Bacteroides thetaiotaomicron BT_0602 (UDP-N-acetyl-D-mannosaminuronic acid dehydrogenase) [Q8AA63]

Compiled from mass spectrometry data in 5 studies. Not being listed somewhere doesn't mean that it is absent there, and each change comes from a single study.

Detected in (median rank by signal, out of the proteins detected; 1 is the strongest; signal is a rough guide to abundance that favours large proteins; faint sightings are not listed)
- cultured cells (Bacteroides thetaiotaomicron with Agathobacter rectalis) [rank 390 of 2000 (1 study)]
- cultured cells [rank 460 of 1900 (4 studies, 240 to 770)]

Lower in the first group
- bamH deletion vs wild type, in total membrane fraction of Bacteroides thetaiotaomicron VPI-5482 cultured anaerobically in rich medium: 3.5x (n=3)